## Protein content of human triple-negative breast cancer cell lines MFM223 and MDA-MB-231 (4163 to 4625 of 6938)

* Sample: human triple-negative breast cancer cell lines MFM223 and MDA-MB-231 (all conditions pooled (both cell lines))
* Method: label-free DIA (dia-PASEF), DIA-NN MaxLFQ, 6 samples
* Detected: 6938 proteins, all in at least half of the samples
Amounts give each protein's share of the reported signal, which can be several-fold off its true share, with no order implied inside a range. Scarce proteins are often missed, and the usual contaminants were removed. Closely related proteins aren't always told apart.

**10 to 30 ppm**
* AASDHPPT, L-aminoadipate-semialdehyde dehydrogenase-phosphopantetheinyl transferase
* ABCB10, ATP-binding cassette sub-family B member 10, mitochondrial
* ABHD12, Lysophosphatidylserine lipase ABHD12
* ACAD11, Acyl-CoA dehydrogenase family member 11
* ACP6, Lysophosphatidic acid phosphatase type 6
* ACTMAP, Actin maturation protease
* ACTR1B, Beta-centractin
* ACYP2, Acylphosphatase-2
* ADA, Adenosine deaminase
* ADAM15, Disintegrin and metalloproteinase domain-containing protein 15
* ADAM8, Disintegrin and metalloproteinase domain-containing protein 8
* ADISSP, Adipose-secreted signaling protein
* AGFG2, Arf-GAP domain and FG repeat-containing protein 2
* AIFM2, Ferroptosis suppressor protein 1
* ALKBH3, Alpha-ketoglutarate-dependent dioxygenase alkB homolog 3
* AMACR, Alpha-methylacyl-CoA racemase
* AMDHD2, N-acetylglucosamine-6-phosphate deacetylase
* AMOTL2, Angiomotin-like protein 2
* ANAPC5, Anaphase-promoting complex subunit 5
* ANKMY2, Ankyrin repeat and MYND domain-containing protein 2
* ANKS1A, Ankyrin repeat and SAM domain-containing protein 1A
* AP3M2, AP-3 complex subunit mu-2
* APBB2, Amyloid beta precursor protein binding family B member 2
* AREG, Amphiregulin
* ARFGAP3, ADP-ribosylation factor GTPase-activating protein 3
* ARHGAP8, Rho GTPase-activating protein 8
* ARHGEF10, Rho guanine nucleotide exchange factor 10
* ARID1B, AT-rich interactive domain-containing protein 1B
* ARMC10, Armadillo repeat-containing protein 10
* ARMC9, LisH domain-containing protein ARMC9
* ARRDC1, Arrestin domain-containing protein 1
* ASDURF, ASNSD1 upstream open reading frame protein
* ATG4B, Cysteine protease ATG4B
* ATRX, Transcriptional regulator ATRX
* B3GAT3, Galactosylgalactosylxylosylprotein 3-beta-glucuronosyltransferase 3
* BABAM1, BRISC and BRCA1-A complex member 1
* BACE2, Beta-secretase 2
* BAG1, BAG family molecular chaperone regulator 1
* BAG5, BAG family molecular chaperone regulator 5
* BCAS3, BCAS3 microtubule associated cell migration factor
* BIRC6, Dual E2 ubiquitin-conjugating enzyme/E3 ubiquitin-protein ligase BIRC6
* BLTP3A, Bridge-like lipid transfer protein family member 3A
* BMP2K, BMP-2-inducible protein kinase
* BPIFB1, BPI fold-containing family B member 1
* BRAT1, Integrator complex assembly factor BRAT1
* BRD8, Bromodomain-containing protein 8
* BSDC1, BSD domain-containing protein 1
* BUB1, Mitotic checkpoint serine/threonine-protein kinase BUB1
* C1GALT1C1, C1GALT1-specific chaperone 1
* C1orf174, UPF0688 protein C1orf174
* CAMLG, Guided entry of tail-anchored proteins factor CAMLG
* CANT1, Soluble calcium-activated nucleotidase 1
* CASKIN2, Caskin-2
* CASP7, Caspase-7
* CASZ1, Zinc finger protein castor homolog 1
* CC2D1B, Coiled-coil and C2 domain-containing protein 1B
* CCDC102A, Coiled-coil domain-containing protein 102A
* CCDC85C, Coiled-coil domain-containing protein 85C
* CCDC9, Coiled-coil domain-containing protein 9
* CCDC9B, Coiled-coil domain-containing protein 9B
* CCN2, CCN family member 2
* CDC42BPA, Serine/threonine-protein kinase MRCK alpha
* CDC45, Cell division control protein 45 homolog
* CDCA8, Borealin
* CDK5RAP1, Mitochondrial tRNA methylthiotransferase CDK5RAP1
* CDK5RAP2, CDK5 regulatory subunit-associated protein 2
* CENPB, Major centromere autoantigen B
* CEP85, Centrosomal protein of 85 kDa
* CEP97, Centrosomal protein of 97 kDa
* CFAP298, Cilia- and flagella-associated protein 298
* CHAF1A, Chromatin assembly factor 1 subunit A
* CHCHD5, Coiled-coil-helix-coiled-coil-helix domain-containing protein 5
* CHCHD6, MICOS complex subunit MIC25
* CHKA, Choline kinase alpha
* CHM, Rab proteins geranylgeranyltransferase component A 1
* CHN1, N-chimaerin
* CHTF18, Chromosome transmission fidelity protein 18 homolog
* CIR1, Corepressor interacting with RBPJ 1
* CLCN3, H(+)/Cl(-) exchange transporter 3
* CLIP2, CAP-Gly domain-containing linker protein 2
* COG1, Conserved oligomeric Golgi complex subunit 1
* COL4A2, Collagen alpha-2(IV) chain
* COL6A1, Collagen alpha-1(VI) chain
* COQ8A, Atypical kinase COQ8A, mitochondrial
* COX19, Cytochrome c oxidase assembly protein COX19
* CPTP, Ceramide-1-phosphate transfer protein
* CTTNBP2NL, CTTNBP2 N-terminal-like protein
* CTU2, Cytoplasmic tRNA 2-thiolation protein 2
* CUSTOS, Protein CUSTOS
* CYP51A1, Lanosterol 14-alpha demethylase
* DBT, Lipoamide acyltransferase component of branched-chain alpha-keto acid dehydrogenase complex, mitochondrial
* DCAF1, DDB1- and CUL4-associated factor 1
* DCAKD, Dephospho-CoA kinase domain-containing protein
* DCBLD2, Discoidin, CUB and LCCL domain-containing protein 2
* DDB2, DNA damage-binding protein 2
* DDX11, ATP-dependent DNA helicase DDX11
* DDX28, Probable ATP-dependent RNA helicase DDX28
* DDX31, ATP-dependent DNA helicase DDX31
* DDX55, ATP-dependent RNA helicase DDX55
* DGKA, Diacylglycerol kinase alpha
* DGLUCY, D-glutamate cyclase, mitochondrial
* DHX34, Probable ATP-dependent RNA helicase DHX34
* DHX35, Probable ATP-dependent RNA helicase DHX35
* DHX40, Probable ATP-dependent RNA helicase DHX40
* DIAPH2, Protein diaphanous homolog 2
* DIAPH3, Protein diaphanous homolog 3
* DIS3L2, DIS3-like exonuclease 2
* DLAT, Dihydrolipoyllysine-residue acetyltransferase component of pyruvate dehydrogenase complex, mitochondrial
* DMXL2, DmX-like protein 2
* DNAAF5, Dynein axonemal assembly factor 5
* DNAJB4, DnaJ homolog subfamily B member 4
* DNAJC21, DnaJ homolog subfamily C member 21
* DPF2, Zinc finger protein ubi-d4
* DPH5, Diphthine methyl ester synthase
* DPY19L1, Protein C-mannosyl-transferase DPY19L1
* DUS3L, tRNA-dihydrouridine(47) synthase [NAD(P)(+)]-like
* DVL3, Segment polarity protein dishevelled homolog DVL-3
* DYNC2I2, Cytoplasmic dynein 2 intermediate chain 2
* DYRK1A, Dual specificity tyrosine-phosphorylation-regulated kinase 1A
* DYSF, Dysferlin
* ECHDC1, Ethylmalonyl-CoA decarboxylase
* EDEM3, ER degradation-enhancing alpha-mannosidase-like protein 3
* EED, Polycomb protein EED
* EEF1AKMT4, EEF1A lysine methyltransferase 4
* EMC3, ER membrane protein complex subunit 3
* EPB41, Protein 4.1
* EPHB3, Ephrin type-B receptor 3
* ERCC4, DNA repair endonuclease XPF
* EXOC5, Exocyst complex component 5
* F10, Coagulation factor X
* FAM111A, Serine protease FAM111A
* FAM20B, Glycosaminoglycan xylosylkinase
* FAM210A, Protein FAM210A
* FBXL6, F-box/LRR-repeat protein 6
* FCHO2, F-BAR domain only protein 2
* FGFR1, Fibroblast growth factor receptor 1
* FKBP7, Peptidyl-prolyl cis-trans isomerase FKBP7
* FMNL2, Formin-like protein 2
* FMR1, Fragile X messenger ribonucleoprotein 1
* FOXA1, Hepatocyte nuclear factor 3-alpha
* FOXP4, Forkhead box protein P4
* FOXRED2, FAD-dependent oxidoreductase domain-containing protein 2
* FPGT, Fucose-1-phosphate guanylyltransferase
* FUT11, GDP-fucose protein O-fucosyltransferase 4
* FYCO1, FYVE and coiled-coil domain-containing protein 1
* GAA, Lysosomal alpha-glucosidase
* GCC2, GRIP and coiled-coil domain-containing protein 2
* GFM2, Ribosome-releasing factor 2, mitochondrial
* GGA2, ADP-ribosylation factor-binding protein GGA2
* GINS4, DNA replication complex GINS protein SLD5
* GK, Glycerol kinase
* GMPPA, Mannose-1-phosphate guanylyltransferase regulatory subunit alpha
* GNAO1, Guanine nucleotide-binding protein G(o) subunit alpha
* GNAQ, Guanine nucleotide-binding protein G(q) subunit alpha
* GPAT4, Glycerol-3-phosphate acyltransferase 4
* GPATCH11, G patch domain-containing protein 11
* GRB7, Growth factor receptor-bound protein 7
* GSTM4, Glutathione S-transferase Mu 4
* GTPBP3, 5-taurinomethyluridine-[tRNA] synthase subunit GTPB3, mitochondrial
* HAUS3, HAUS augmin-like complex subunit 3
* HAUS4, HAUS augmin-like complex subunit 4
* HEMK2, Methyltransferase HEMK2
* HEXA, Beta-hexosaminidase subunit alpha
* HKDC1, Hexokinase HKDC1
* HLA-C, HLA class I histocompatibility antigen, C alpha chain
* HMBS, Porphobilinogen deaminase
* HMG20A, High mobility group protein 20A
* HMGN5, High mobility group nucleosome-binding domain-containing protein 5
* HMOX1, Heme oxygenase 1
* HOOK2, Protein Hook homolog 2
* HSD3B7, 3 beta-hydroxysteroid dehydrogenase type 7
* HSF1, Heat shock factor protein 1
* HSPA13, Heat shock 70 kDa protein 13
* IFIT5, Interferon-induced protein with tetratricopeptide repeats 5
* IMPACT, Protein IMPACT
* INPP4B, Inositol polyphosphate 4-phosphatase type II
* INTS14, Integrator complex subunit 14
* INTS6, Integrator complex subunit 6
* IPO13, Importin-13
* ITM2C, Integral membrane protein 2C
* IVL, Involucrin
* JMJD1C, Probable JmjC domain-containing histone demethylation protein 2C
* KAT8, Histone acetyltransferase KAT8
* KDM5C, Lysine-specific demethylase 5C
* KHDC4, KH homology domain-containing protein 4
* KIAA0319L, Dyslexia-associated protein KIAA0319-like protein
* KIAA1671, Uncharacterized protein KIAA1671
* KIF18B, Kinesin-like protein KIF18B
* KIF20B, Kinesin-like protein KIF20B
* KIF3A, Kinesin-like protein KIF3A
* LIMCH1, LIM and calponin homology domains-containing protein 1
* LPCAT2, Lysophosphatidylcholine acyltransferase 2
* LRCH3, DISP complex protein LRCH3
* LRRC8A, Volume-regulated anion channel subunit LRRC8A
* LTN1, E3 ubiquitin-protein ligase listerin
* LYRM4, LYR motif-containing protein 4
* MACO1, Macoilin
* MADD, MAP kinase-activating death domain protein
* MAFG, Transcription factor MafG
* MAFK, Transcription factor MafK
* MAGED1, Melanoma-associated antigen D1
* MALT1, Mucosa-associated lymphoid tissue lymphoma translocation protein 1
* MAP2K7, Dual specificity mitogen-activated protein kinase kinase 7
* MAP3K2, Mitogen-activated protein kinase kinase kinase 2
* MAP3K4, Mitogen-activated protein kinase kinase kinase 4
* MAST4, Microtubule-associated serine/threonine-protein kinase 4
* MAU2, MAU2 chromatid cohesion factor homolog
* MBD4, Methyl-CpG-binding domain protein 4
* MBNL2, Muscleblind-like protein 2
* MBTPS2, Membrane-bound transcription factor site-2 protease
* MCM3AP, Germinal-center associated nuclear protein
* MCUB, Calcium uniporter regulatory subunit MCUb, mitochondrial
* MED22, Mediator of RNA polymerase II transcription subunit 22
* MED23, Mediator of RNA polymerase II transcription subunit 23
* MEMO1, Protein MEMO1
* MET, Hepatocyte growth factor receptor
* METTL16, RNA N(6)-adenosine-methyltransferase METTL16
* METTL9, Protein-L-histidine N-pros-methyltransferase
* MFSD5, Molybdate-anion transporter
* MGLL, Monoglyceride lipase
* MIDEAS, Mitotic deacetylase-associated SANT domain protein
* MINK1, Misshapen-like kinase 1
* MINPP1, Multiple inositol polyphosphate phosphatase 1
* MIOS, GATOR2 complex protein MIOS
* MLF1, Myeloid leukemia factor 1
* MOCS2, Molybdopterin synthase catalytic subunit
* MPP1, 55 kDa erythrocyte membrane protein
* MPP7, MAGUK p55 subfamily member 7
* MRPL4, Large ribosomal subunit protein uL4m
* MRPL40, Large ribosomal subunit protein mL40
* MTA1, Metastasis-associated protein MTA1
* MTF2, Metal-response element-binding transcription factor 2
* MTMR9, Myotubularin-related protein 9
* MTX3, Metaxin-3
* MXRA8, Matrix remodeling-associated protein 8
* MYH14, Myosin-14
* NADSYN1, Glutamine-dependent NAD(+) synthetase
* NAV1, Neuron navigator 1
* NDFIP2, NEDD4 family-interacting protein 2
* NDUFS4, NADH dehydrogenase [ubiquinone] iron-sulfur protein 4, mitochondrial
* NEPRO, Nucleolus and neural progenitor protein
* NFIA, Nuclear factor 1 A-type
* NFKB1, Nuclear factor NF-kappa-B p105 subunit
* NFXL1, NF-X1-type zinc finger protein NFXL1
* NOPCHAP1, NOP protein chaperone 1
* NPEPL1, Probable aminopeptidase NPEPL1
* NR2C2, Nuclear receptor subfamily 2 group C member 2
* NRGN, Neurogranin
* NSMAF, Protein FAN
* NSMCE4A, Non-structural maintenance of chromosomes element 4 homolog A
* NSUN4, 5-cytosine rRNA methyltransferase NSUN4
* NSUN6, tRNA (cytosine(72)-C(5))-methyltransferase NSUN6
* NT5DC3, 5'-nucleotidase domain-containing protein 3
* NUB1, NEDD8 ultimate buster 1
* NUBPL, Iron-sulfur cluster transfer protein NUBPL
* NUDT12, NAD-capped RNA hydrolase NUDT12
* NUDT9, ADP-ribose pyrophosphatase, mitochondrial
* NUMBL, Numb-like protein
* NUP42, Nucleoporin NUP42
* NUSAP1, Nucleolar and spindle-associated protein 1
* NVL, Nuclear valosin-containing protein-like
* OCLN, Occludin
* OGFRL1, Opioid growth factor receptor-like protein 1
* OPHN1, Oligophrenin-1
* ORC3, Origin recognition complex subunit 3
* OSBPL10, Oxysterol-binding protein-related protein 10
* OTUD5, OTU domain-containing protein 5
* OTUD7B, OTU domain-containing protein 7B
* PARVA, Alpha-parvin
* PCF11, Pre-mRNA cleavage complex 2 protein Pcf11
* PCNT, Pericentrin
* PDLIM2, PDZ and LIM domain protein 2
* PDP1, [Pyruvate dehydrogenase [acetyl-transferring]]-phosphatase 1, mitochondrial
* PDZD11, PDZ domain-containing protein 11
* PEX3, Peroxisomal biogenesis factor 3
* PFKFB3, 6-phosphofructo-2-kinase/fructose-2,6-bisphosphatase 3
* PHLDA1, Pleckstrin homology-like domain family A member 1
* PHYH, Phytanoyl-CoA dioxygenase, peroxisomal
* PHYHD1, Phytanoyl-CoA dioxygenase domain-containing protein 1
* PI4K2B, Phosphatidylinositol 4-kinase type 2-beta
* PI4KB, Phosphatidylinositol 4-kinase beta
* PIK3CA, Phosphatidylinositol 4,5-bisphosphate 3-kinase catalytic subunit alpha isoform
* PIP4K2C, Phosphatidylinositol 5-phosphate 4-kinase type-2 gamma
* PIP4P2, Type 2 phosphatidylinositol 4,5-bisphosphate 4-phosphatase
* PITPNA, Phosphatidylinositol transfer protein alpha isoform
* PLA2G2A, Phospholipase A2, membrane associated
* PLAAT3, Phospholipase A and acyltransferase 3
* PLEKHA2, Pleckstrin homology domain-containing family A member 2
* PMM1, Phosphomannomutase 1
* PNISR, Arginine/serine-rich protein PNISR
* POGLUT1, Protein O-glucosyltransferase 1
* POGLUT3, Protein O-glucosyltransferase 3
* POLR1F, DNA-directed RNA polymerase I subunit RPA43
* POLR3D, DNA-directed RNA polymerase III subunit RPC4
* POLR3F, DNA-directed RNA polymerase III subunit RPC6
* POLR3H, DNA-directed RNA polymerase III subunit RPC8
* POLR3K, DNA-directed RNA polymerase III subunit RPC10
* PPHLN1, Periphilin-1
* PPIF, Peptidyl-prolyl cis-trans isomerase F, mitochondrial
* PPP1R12C, Protein phosphatase 1 regulatory subunit 12C
* PPP6C, Serine/threonine-protein phosphatase 6 catalytic subunit
* PRAG1, Inactive tyrosine-protein kinase PRAG1
* PRKAA2, 5'-AMP-activated protein kinase catalytic subunit alpha-2
* PRPF38B, Pre-mRNA-splicing factor 38B
* PRXL2B, Prostamide/prostaglandin F synthase
* PSMG4, Proteasome assembly chaperone 4
* PSRC1, Proline/serine-rich coiled-coil protein 1
* PTAR1, Protein prenyltransferase alpha subunit repeat-containing protein 1
* PTPRE, Receptor-type tyrosine-protein phosphatase epsilon
* PTS, 6-pyruvoyl tetrahydrobiopterin synthase
* PYGO2, Pygopus homolog 2
* QSOX2, Sulfhydryl oxidase 2
* QTRT2, Queuine tRNA-ribosyltransferase accessory subunit 2
* RAB12, Ras-related protein Rab-12
* RAB4B, Ras-related protein Rab-4B
* RAB6B, Ras-related protein Rab-6B
* RAPGEF6, Rap guanine nucleotide exchange factor 6
* RBM15B, Putative RNA-binding protein 15B
* RBM45, RNA-binding protein 45
* RBSN, Rabenosyn-5
* REEP4, Receptor expression-enhancing protein 4
* RFX1, MHC class II regulatory factor RFX1
* RGL2, Ral guanine nucleotide dissociation stimulator-like 2
* RHOD, Rho-related GTP-binding protein RhoD
* RHOF, Rho-related GTP-binding protein RhoF
* RIN1, Ras and Rab interactor 1
* RMND5A, E3 ubiquitin-protein transferase RMND5A
* RNF113A, E3 ubiquitin-protein ligase RNF113A
* RNF123, E3 ubiquitin-protein ligase RNF123
* RNF170, E3 ubiquitin-protein ligase RNF170
* RNPC3, RNA-binding region-containing protein 3
* RPS14, Small ribosomal subunit protein uS11
* RPS6KB1, Ribosomal protein S6 kinase beta-1
* RPUSD2, Pseudouridylate synthase RPUSD2
* SACS, Sacsin
* SCAF1, Splicing factor, arginine/serine-rich 19
* SCLY, Selenocysteine lyase
* SCRN3, Secernin-3
* SDC1, Syndecan-1
* SEC61A2, Protein transport protein Sec61 subunit alpha isoform 2
* SELENOS, Selenoprotein S
* SEMA4B, Semaphorin-4B
* SEMA7A, Semaphorin-7A
* SENP1, Sentrin-specific protease 1
* SERPINB8, Serpin B8
* SETDB1, Histone-lysine N-methyltransferase SETDB1
* SETMAR, Histone-lysine N-methyltransferase SETMAR
* SEZ6L2, Seizure 6-like protein 2
* SFXN4, Sideroflexin-4
* SGMS2, Phosphatidylcholine:ceramide cholinephosphotransferase 2
* SGPL1, Sphingosine-1-phosphate lyase 1
* SH3BP1, SH3 domain-binding protein 1
* SH3BP4, SH3 domain-binding protein 4
* SHKBP1, SH3KBP1-binding protein 1
* SHPK, Sedoheptulokinase
* SIPA1, Signal-induced proliferation-associated protein 1
* SIPA1L1, Signal-induced proliferation-associated 1-like protein 1
* SLC17A5, Sialin
* SLC25A19, Mitochondrial thiamine pyrophosphate carrier
* SLC25A20, Mitochondrial carnitine/acylcarnitine carrier protein
* SLC27A1, Long-chain fatty acid transport protein 1
* SLC27A3, Long-chain fatty acid transport protein 3
* SLC35A1, CMP-sialic acid transporter
* SLC35B1, Solute carrier family 35 member B1
* SLC38A7, Sodium-coupled neutral amino acid transporter 7
* SLC7A6OS, Probable RNA polymerase II nuclear localization protein SLC7A6OS
* SLMAP, Sarcolemmal membrane-associated protein
* SMCR8, Guanine nucleotide exchange protein SMCR8
* SMG6, Telomerase-binding protein EST1A
* SMG7, Nonsense-mediated mRNA decay factor SMG7
* SMG9, Nonsense-mediated mRNA decay factor SMG9
* SMIM12, Small integral membrane protein 12
* SMYD5, Protein-lysine N-trimethyltransferase SMYD5
* SNX11, Sorting nexin-11
* SORT1, Sortilin
* SOS1, Son of sevenless homolog 1
* SPAG5, Sperm-associated antigen 5
* SPINT1, Kunitz-type protease inhibitor 1
* STARD7, StAR-related lipid transfer protein 7, mitochondrial
* STAT6, Signal transducer and activator of transcription 6
* STK26, Serine/threonine-protein kinase 26
* STK3, Serine/threonine-protein kinase 3
* STRIP2, Striatin-interacting protein 2
* STX16, Syntaxin-16
* STX8, Syntaxin-8
* SUDS3, Sin3 histone deacetylase corepressor complex component SDS3
* SUN2, SUN domain-containing protein 2
* SURF1, Surfeit locus protein 1
* SVIL, Supervillin
* SVIP, Small VCP/p97-interacting protein
* SYNJ1, Synaptojanin-1
* TAF4, Transcription initiation factor TFIID subunit 4
* TAF7, Transcription initiation factor TFIID subunit 7
* TAF9B, Transcription initiation factor TFIID subunit 9B
* TAMM41, Phosphatidate cytidylyltransferase, mitochondrial
* TANC1, Protein TANC1
* TAOK1, Serine/threonine-protein kinase TAO1
* TBC1D1, TBC1 domain family member 1
* TBP, TATA-box-binding protein
* TC2N, Tandem C2 domains nuclear protein
* TCAF2, TRPM8 channel-associated factor 2
* TCF25, Ribosome quality control complex subunit TCF25
* TGFB1I1, Transforming growth factor beta-1-induced transcript 1 protein
* TGFB3, Transforming growth factor beta-3 proprotein
* TIA1, Cytotoxic granule associated RNA binding protein TIA1
* TIMM29, Mitochondrial import inner membrane translocase subunit Tim29
* TIPIN, TIMELESS-interacting protein
* TLN2, Talin-2
* TMEM160, Transmembrane protein 160
* TMEM248, Transmembrane protein 248
* TMUB2, Transmembrane and ubiquitin-like domain-containing protein 2
* TMX4, Thioredoxin-related transmembrane protein 4
* TNFRSF21, Tumor necrosis factor receptor superfamily member 21
* TOE1, Target of EGR1 protein 1
* TOPBP1, DNA topoisomerase 2-binding protein 1
* TOR3A, Torsin-3A
* TRAFD1, TRAF-type zinc finger domain-containing protein 1
* TRAPPC5, Trafficking protein particle complex subunit 5
* TRIM14, Tripartite motif-containing protein 14
* TRIM38, E3 ubiquitin-protein ligase TRIM38
* TRIM4, E3 ubiquitin-protein ligase TRIM4
* TRMT61A, tRNA (adenine(58)-N(1))-methyltransferase catalytic subunit TRMT61A
* TTC17, Tetratricopeptide repeat protein 17
* TTC19, Tetratricopeptide repeat protein 19, mitochondrial
* TTF2, Transcription termination factor 2
* TTI2, TELO2-interacting protein 2
* TTK, Dual specificity protein kinase TTK
* TUFT1, Tuftelin
* TYW5, tRNA wybutosine-synthesizing protein 5
* UBAC2, Ubiquitin-associated domain-containing protein 2
* UBE2C, Ubiquitin-conjugating enzyme E2 C
* UBL3, Ubiquitin-like protein 3
* UBR1, E3 ubiquitin-protein ligase UBR1
* UEVLD, Ubiquitin-conjugating enzyme E2 variant 3
* UPF2, Regulator of nonsense transcripts 2
* URB2, Unhealthy ribosome biogenesis protein 2 homolog
* URI1, Unconventional prefoldin RPB5 interactor 1
* USP28, Ubiquitin carboxyl-terminal hydrolase 28
* USP3, Ubiquitin carboxyl-terminal hydrolase 3
* USP38, Ubiquitin carboxyl-terminal hydrolase 38
* VHL, von Hippel-Lindau disease tumor suppressor
* VPS18, Vacuolar protein sorting-associated protein 18 homolog
* VPS26B, Vacuolar protein sorting-associated protein 26B
* WDFY2, WD repeat and FYVE domain-containing protein 2
* WDR20, WD repeat-containing protein 20
* WDR47, WD repeat-containing protein 47
* WWP2, NEDD4-like E3 ubiquitin-protein ligase WWP2
* XXYLT1, Xyloside xylosyltransferase 1
* ZBTB8OS, Protein archease
* ZC3H13, Zinc finger CCCH domain-containing protein 13
* ZC3H7A, Zinc finger CCCH domain-containing protein 7A
* ZCCHC17, Zinc finger CCHC domain-containing protein 17
* ZCCHC8, Zinc finger CCHC domain-containing protein 8
* ZFYVE1, Zinc finger FYVE domain-containing protein 1
* ZGPAT, Zinc finger CCCH-type with G patch domain-containing protein
* ZMIZ1, Zinc finger MIZ domain-containing protein 1
* ZMYM3, Zinc finger MYM-type protein 3
* ZMYM4, Zinc finger MYM-type protein 4
* ZNF385A, Zinc finger protein 385A
* ZNF428, Zinc finger protein 428
* ZNF609, Zinc finger protein 609
* ZNF787, Zinc finger protein 787
* ZZEF1, Zinc finger ZZ-type and EF-hand domain-containing protein 1